pepT (Peptidase T) in Streptococcus pneumoniae [B2IPG2]

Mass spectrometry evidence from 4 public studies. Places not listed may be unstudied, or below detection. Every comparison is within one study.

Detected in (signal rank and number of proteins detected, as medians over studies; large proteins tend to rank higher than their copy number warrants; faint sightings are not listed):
* cultured cells | #210 of 1100 (4 studies, 190 to 240)

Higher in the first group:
* cultures of Streptococcus pneumoniae strain 4559 | RPMI with glucose vs serum | 1.9× (n=6)
* cultures of Streptococcus pneumoniae strain 4559 | RPMI with galactose vs serum | 1.8× (n=6)
* cultures of Streptococcus pneumoniae strain 947 | RPMI with glucose vs serum | 1.5× (n=6)

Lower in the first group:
* Streptococcus pneumoniae strain BHN418 cultured to exponential phase | in vivo-mimicking metal medium (IVM-CDM) vs standard CDM | 2× (n=3)